psmb8a, Proteasome subunit beta, Danio rerio

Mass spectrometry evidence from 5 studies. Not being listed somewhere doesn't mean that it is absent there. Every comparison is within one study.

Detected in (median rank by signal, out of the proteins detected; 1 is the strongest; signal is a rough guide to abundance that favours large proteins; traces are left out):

- PAC2 cells	#850 of 6400 (1 study)
- gut	#230 of 480 (1 study)
- sperm	#2300 of 4700 (1 study)
- atrium	#2800 of 5300 (1 study)
- ventricle	#2900 of 5000 (1 study)
- liver	#3400 of 5200 (1 study)

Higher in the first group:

- day 14 (stationary phase) vs day 8 (exponential phase) [zebrafish PAC2 embryonic cell line cultured cells]: 1.7× (n=4)